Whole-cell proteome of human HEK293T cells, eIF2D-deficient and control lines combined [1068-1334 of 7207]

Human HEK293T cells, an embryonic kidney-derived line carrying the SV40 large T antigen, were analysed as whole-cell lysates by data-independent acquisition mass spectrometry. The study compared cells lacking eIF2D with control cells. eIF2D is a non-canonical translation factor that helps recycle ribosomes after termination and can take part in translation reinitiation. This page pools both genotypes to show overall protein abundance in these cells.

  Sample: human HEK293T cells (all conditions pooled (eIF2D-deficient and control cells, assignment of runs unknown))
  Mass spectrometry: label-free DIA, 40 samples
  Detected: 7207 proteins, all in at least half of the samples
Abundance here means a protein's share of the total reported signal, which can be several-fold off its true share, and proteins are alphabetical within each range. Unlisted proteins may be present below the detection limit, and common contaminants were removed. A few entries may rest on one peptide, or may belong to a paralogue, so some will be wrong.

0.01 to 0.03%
  Aladin (AAAS)
  Palmitoyl-protein thioesterase ABHD10, mitochondrial (ABHD10)
  Short/branched chain specific acyl-CoA dehydrogenase, mitochondrial (ACADSB)
  Acyl-coenzyme A thioesterase 13 (ACOT13)
  Proteasomal ubiquitin receptor ADRM1 (ADRM1)
  Alkyldihydroxyacetonephosphate synthase, peroxisomal (AGPS)
  Protein ELYS (AHCTF1)
  Adenylate kinase isoenzyme 1 (AK1)
  Aldehyde dehydrogenase family 3 member A2 (ALDH3A2)
  Dolichyl-phosphate beta-glucosyltransferase (ALG5)
  Annexin A11 (ANXA11)
  AP-1 complex subunit beta-1 (AP1B1)
  AP-1 complex subunit mu-1 (AP1M1)
  AP-2 complex subunit alpha-1 (AP2A1)
  AP-2 complex subunit beta (AP2B1/AP1B1)
  AP-3 complex subunit beta-1 (AP3B1)
  AP-3 complex subunit delta-1 (AP3D1)
  ADP-ribosylation factor-like protein 2 (ARL2)
  ADP-ribosylation factor-like protein 3 (ARL3)
  ADP-ribosylation factor-like protein 8A (ARL8A/ARL8B)
  Aspartyl/asparaginyl beta-hydroxylase (ASPH)
  Outer mitochondrial transmembrane helix translocase (ATAD1)
  ATP synthase peripheral stalk subunit d, mitochondrial (ATP5PD)
  ATP synthase mitochondrial F1 complex assembly factor 1 (ATPAF1)
  Biliverdin reductase A (BLVRA)
  BolA-like protein 2 (BOLA2)
  UPF0488 protein C8orf33 (C8orf33)
  Carbonyl reductase [NADPH] 3 (CBR3/CBR1)
  Cell division cycle and apoptosis regulator protein 1 (CCAR1)
  Cell cycle and apoptosis regulator protein 2 (CCAR2)
  Cyclin-dependent kinase 2 (CDK2)
  Cilia- and flagella-associated protein 20 (CFAP20)
  MICOS complex subunit MIC19 (CHCHD3)
  Chromodomain-helicase-DNA-binding protein 1 (CHD1/CHD2/CHD9/…)
  Chromodomain-helicase-DNA-binding protein 3 (CHD3/CHD4)
  Chromodomain-helicase-DNA-binding protein 4 (CHD4)
  Protein cholesin (CHLSN)
  Charged multivesicular body protein 5 (CHMP5)
  Cysteine and histidine-rich domain-containing protein 1 (CHORDC1)
  Methylosome subunit pICln (CLNS1A)
  Mitochondrial disaggregase (CLPB)
  2',3'-cyclic-nucleotide 3'-phosphodiesterase (CNP)
  Cytochrome c oxidase assembly factor 6 homolog (COA6)
  Procollagen galactosyltransferase 1 (COLGALT1)
  Coatomer subunit epsilon (COPE)
  COP9 signalosome complex subunit 3 (COPS3)
  COP9 signalosome complex subunit 8 (COPS8)
  Coronin-1B (CORO1B)
  Carboxypeptidase D (CPD)
  Cartilage-associated protein (CRTAP)
  Quinone oxidoreductase (CRYZ)
  Casein kinase I isoform alpha (CSNK1A1)
  Cleavage stimulation factor subunit 2 (CSTF2)
  C-terminal-binding protein 1 (CTBP1)
  Catenin alpha-2 (CTNNA2/CTNNA1)
  Src substrate cortactin (CTTN)
  Cullin-3 (CUL3)
  Cullin-4B (CUL4B)
  CYFIP-related Rac1 interactor B (CYRIB)
  Small ribosomal subunit protein mS29 (DAP3)
  Acyl-CoA-binding protein (DBI)
  Dynactin subunit 1 (DCTN1)
  ATP-dependent RNA helicase DDX19B (DDX19B)
  ATP-dependent RNA helicase DDX42 (DDX42)
  ATP-dependent RNA helicase DDX54 (DDX54)
  Delta(24)-sterol reductase (DHCR24)
  Disks large homolog 1 (DLG1)
  Dihydrolipoyllysine-residue succinyltransferase component of 2-oxoglutarate dehydrogenase complex, mitochondrial (DLST)
  DnaJ homolog subfamily A member 3, mitochondrial (DNAJA3)
  DnaJ homolog subfamily B member 1 (DNAJB1)
  Dynamin-2 (DNM2/DNM3)
  DNA (cytosine-5)-methyltransferase 1 (DNMT1)
  Thymidylate kinase (DTYMK)
  Cytoplasmic dynein 1 light intermediate chain 1 (DYNC1LI1)
  Ethylmalonyl-CoA decarboxylase (ECHDC1)
  Enoyl-CoA delta isomerase 1, mitochondrial (ECI1)
  Etoposide-induced protein 2.4 homolog (EI24)
  Translation initiation factor eIF2B subunit gamma (EIF2B3)
  Eukaryotic translation initiation factor 4E (EIF4E)
  Eukaryotic translation initiation factor 4 gamma 3 (EIF4G3/EIF4G1)
  Echinoderm microtubule-associated protein-like 4 (EML4)
  Enolase-phosphatase E1 (ENOPH1)
  Erlin-2 (ERLIN2)
  Endoplasmic reticulum resident protein 44 (ERP44)
  S-formylglutathione hydrolase (ESD)
  Exosome complex component RRP4 (EXOSC2)
  Protein FAM50A (FAM50A)
  Phenylalanine--tRNA ligase alpha subunit (FARSA)
  Phenylalanine--tRNA ligase beta subunit (FARSB)
  RNA 2'-O-methyltransferase FBLL1 (FBLL1/FBL)
  Pre-mRNA 3'-end-processing factor FIP1 (FIP1L1)
  Peptidyl-prolyl cis-trans isomerase FKBP5 (FKBP5)
  Protein flightless-1 homolog (FLII)
  Filamin-C (FLNC)
  Flotillin-1 (FLOT1)
  Transcriptional repressor p66-alpha (GATAD2A/GATAD2B)
  Golgi to ER traffic protein 4 homolog (GET4)
  Gamma-glutamyl hydrolase (GGH)
  DNA replication complex GINS protein PSF2 (GINS2)
  Alpha-galactosidase A (GLA)
  Glomulin (GLMN)
  Glia maturation factor beta (GMFB)
  Guanine nucleotide-binding protein G(s) subunit alpha isoforms short (GNAS)
  G-patch domain and KOW motifs-containing protein (GPKOW)
  Glutathione S-transferase Mu 2 (GSTM2)
  Glutathione S-transferase Mu 3 (GSTM3)
  Host cell factor 1 (HCFC1)
  5'-deoxynucleotidase HDDC2 (HDDC2)
  Beta-hexosaminidase subunit alpha (HEXA)
  Beta-hexosaminidase subunit beta (HEXB)
  Adenosine 5'-monophosphoramidase HINT1 (HINT1)
  Heme oxygenase 2 (HMOX2)
  Heterogeneous nuclear ribonucleoprotein U-like protein 1 (HNRNPUL1)
  Homeobox protein Hox-B9 (HOXB9)
  Hsp70-binding protein 1 (HSPBP1)
  E3 ubiquitin-protein ligase HUWE1 (HUWE1)
  Insulin-degrading enzyme (IDE)
  Protein Red (IK)
  Importin-9 (IPO9)
  Protein IWS1 homolog (IWS1)
  Kinesin-like protein KIF2A (KIF2A)
  Importin subunit alpha-6 (KPNA5/KPNA6/KPNA1)
  Ragulator complex protein LAMTOR2 (LAMTOR2)
  La-related protein 1 (LARP1)
  Ribosomal biogenesis protein LAS1L (LAS1L)
  Lon protease homolog, mitochondrial (LONP1)
  U6 snRNA-associated Sm-like protein LSm8 (LSM8)
  Acyl-protein thioesterase 1 (LYPLA1)
  Leucine-zipper-like transcriptional regulator 1 (LZTR1)
  Protein mago nashi homolog 2 (MAGOHB)
  Mini-chromosome maintenance complex-binding protein (MCMBP)
  NAD-dependent malic enzyme, mitochondrial (ME2)
  MOB-like protein phocein (MOB4)
  Mannose-P-dolichol utilization defect 1 protein (MPDU1)
  3-mercaptopyruvate sulfurtransferase (MPST)
  Double-strand break repair protein MRE11 (MRE11)
  rRNA methyltransferase 3, mitochondrial (MRM3)
  Large ribosomal subunit protein uL1m (MRPL1)
  Large ribosomal subunit protein bL17m (MRPL17)
  Large ribosomal subunit protein uL23m (MRPL23)
  Large ribosomal subunit protein uL24m (MRPL24)
  Large ribosomal subunit protein mL45 (MRPL45)
  Small ribosomal subunit protein uS17m (MRPS17)
  Small ribosomal subunit protein bS6m (MRPS6)
  Small ribosomal subunit protein uS9m (MRPS9)
  ATP synthase F(0) complex subunit a (MT-ATP6)
  Metastasis-associated protein MTA2 (MTA2)
  Mitochondrial carrier homolog 1 (MTCH1)
  Myeloid-derived growth factor (MYDGF)
  N-alpha-acetyltransferase 50 (NAA50)
  Nuclear cap-binding protein subunit 1 (NCBP1)
  NADH dehydrogenase [ubiquinone] 1 alpha subcomplex subunit 13 (NDUFA13)
  NADH dehydrogenase [ubiquinone] 1 alpha subcomplex subunit 3 (NDUFA3)
  Acyl carrier protein, mitochondrial (NDUFAB1)
  NADH dehydrogenase [ubiquinone] 1 beta subcomplex subunit 10 (NDUFB10)
  NADH dehydrogenase [ubiquinone] 1 beta subcomplex subunit 4 (NDUFB4)
  NADH dehydrogenase [ubiquinone] 1 beta subcomplex subunit 5, mitochondrial (NDUFB5)
  NADH-ubiquinone oxidoreductase 75 kDa subunit, mitochondrial (NDUFS1)
  NADH dehydrogenase [ubiquinone] iron-sulfur protein 5 (NDUFS5)
  NADH dehydrogenase [ubiquinone] flavoprotein 1, mitochondrial (NDUFV1)
  H/ACA ribonucleoprotein complex subunit 2 (NHP2)
  60S ribosome subunit biogenesis protein NIP7 homolog (NIP7)
  RNA-binding protein NOB1 (NOB1)
  Nucleolar complex protein 3 homolog (NOC3L)
  Nucleolar and coiled-body phosphoprotein 1 (NOLC1)
  Nuclear protein localization protein 4 homolog (NPLOC4)
  GTPase NRas (NRAS/KRAS)
  Nuclear pore complex protein Nup133 (NUP133)
  Nuclear pore complex protein Nup153 (NUP153)
  Nuclear pore complex protein Nup50 (NUP50)
  Nucleoporin p54 (NUP54)
  PDZ and LIM domain protein 1 (PDLIM1)
  Pescadillo homolog (PES1)
  Prefoldin subunit 6 (PFDN6)
  ATP-dependent 6-phosphofructokinase, liver type (PFKL)
  ATP-dependent 6-phosphofructokinase, muscle type (PFKM)
  Phosphoglucomutase-1 (PGM1)
  Presequence protease, mitochondrial (PITRM1)
  5'-3' exonuclease PLD3 (PLD3)
  Plectin (PLEC)
  DNA-directed RNA polymerase I subunit RPA2 (POLR1B)
  DNA-directed RNA polymerase II subunit RPB2 (POLR2B)
  Peptidyl-prolyl cis-trans isomerase D (PPID)
  Peptidyl-prolyl cis-trans isomerase E (PPIE)
  Peptidyl-prolyl cis-trans isomerase G (PPIG)
  PRA1 family protein 2 (PRAF2)
  cAMP-dependent protein kinase type II-alpha regulatory subunit (PRKAR2A/PRKAR2B)
  U4/U6 small nuclear ribonucleoprotein Prp31 (PRPF31)
  Pre-mRNA-splicing factor 38A (PRPF38A)
  U4/U6 small nuclear ribonucleoprotein Prp4 (PRPF4)
  Proteasome subunit beta type-5 (PSMB5)
  26S proteasome regulatory subunit 10B (PSMC6)
  26S proteasome non-ATPase regulatory subunit 4 (PSMD4)
  Phosphoserine phosphatase (PSPH)
  Small ribosomal subunit protein mS39 (PTCD3)
  Glycogen phosphorylase, brain form (PYGB)
  KH domain-containing RNA-binding protein QKI (QKI)
  Ras-related protein Rab-21 (RAB21)
  Ras-related protein Rab-8B (RAB8B)
  Geranylgeranyl transferase type-2 subunit beta (RABGGTB)
  Ras-related C3 botulinum toxin substrate 1 (RAC1)
  Double-strand-break repair protein rad21 homolog (RAD21)
  RNA-binding protein 26 (RBM26)
  RNA-binding protein 4 (RBM4)
  Replication factor C subunit 4 (RFC4)
  Ribosomal protein S6 kinase beta-1 (RPS6KB1)
  Ribosome-binding protein 1 (RRBP1)
  Ras suppressor protein 1 (RSU1)
  Small COPII coat GTPase SAR1B (SAR1B)
  Stearoyl-CoA desaturase (SCD)
  SEC23-interacting protein (SEC23IP)
  Splicing factor 3A subunit 2 (SF3A2)
  Endophilin-A2 (SH3GL1/SH3GL2)
  Mitochondrial dicarboxylate carrier (SLC25A10)
  High affinity cationic amino acid transporter 1 (SLC7A1)
  Large neutral amino acids transporter small subunit 1 (SLC7A5)
  SWI/SNF-related matrix-associated actin-dependent regulator of chromatin subfamily A member 2 (SMARCA2/SMARCA4)
  SWI/SNF-related matrix-associated actin-dependent regulator of chromatin subfamily A member 4 (SMARCA4)
  Structural maintenance of chromosomes protein 1A (SMC1A)
  Structural maintenance of chromosomes protein 2 (SMC2)
  Protein-lysine N-trimethyltransferase SMYD5 (SMYD5)
  U2 small nuclear ribonucleoprotein B'' (SNRPB2)
  Small nuclear ribonucleoprotein F (SNRPF)
  Spartin (SPART)
  Signal peptidase complex subunit 1 (SPCS1)
  Signal recognition particle subunit SRP68 (SRP68)
  Signal recognition particle subunit SRP72 (SRP72)
  Serrate RNA effector molecule homolog (SRRT)
  Serine/arginine-rich splicing factor 4 (SRSF4/SRSF6)
  Dolichyl-diphosphooligosaccharide--protein glycosyltransferase subunit STT3B (STT3B)
  E3 ubiquitin-protein ligase CHIP (STUB1)
  Transcription elongation factor SPT5 (SUPT5H)
  Synaptogyrin-2 (SYNGR2)
  TATA-binding protein-associated factor 2N (TAF15)
  Threonine--tRNA ligase, mitochondrial (TARS2)
  Transcription elongation factor A protein 1 (TCEA1)
  Transcription elongation regulator 1 (TCERG1)
  Mitochondrial import inner membrane translocase subunit TIM50 (TIMM50)
  Transducin-like enhancer protein 1 (TLE1/TLE3/TLE4)
  Transmembrane emp24 domain-containing protein 5 (TMED5)
  Transportin-3 (TNPO3)
  Torsin-1A-interacting protein 1 (TOR1AIP1)
  Pachytene checkpoint protein 2 homolog (TRIP13)
  Tetratricopeptide repeat protein 4 (TTC4)
  Dual specificity protein kinase TTK (TTK)
  Thymidylate synthase (TYMS)
  U2 snRNP-associated SURP motif-containing protein (U2SURP)
  UDP-N-acetylhexosamine pyrophosphorylase (UAP1)
  Ubiquitin-conjugating enzyme E2 E3 (UBE2E3/UBE2E2)
  Ubiquitin-conjugating enzyme E2 S (UBE2S)
  Nucleolar transcription factor 1 (UBTF)
  Ubiquitin carboxyl-terminal hydrolase isozyme L1 (UCHL1)
  Ubiquitin carboxyl-terminal hydrolase isozyme L3 (UCHL3)
  Ubiquitin recognition factor in ER-associated degradation protein 1 (UFD1)
  Unhealthy ribosome biogenesis protein 2 homolog (URB2)
  Ubiquitin-related modifier 1 (URM1)
  Ubiquitin carboxyl-terminal hydrolase 14 (USP14)
  Ubiquitin carboxyl-terminal hydrolase 39 (USP39)
  Ubiquitin carboxyl-terminal hydrolase 47 (USP47)
  Ubiquitin carboxyl-terminal hydrolase 7 (USP7)
  Ubiquitin carboxyl-terminal hydrolase 9Y (USP9Y/USP9X)
  U3 small nucleolar RNA-associated protein 4 homolog (UTP4)
  Vacuolar protein sorting-associated protein 35 (VPS35)
  WW domain-binding protein 11 (WBP11)
  pre-mRNA 3' end processing protein WDR33 (WDR33)
  Exportin-5 (XPO5)
  Zinc finger protein 503 (ZNF503)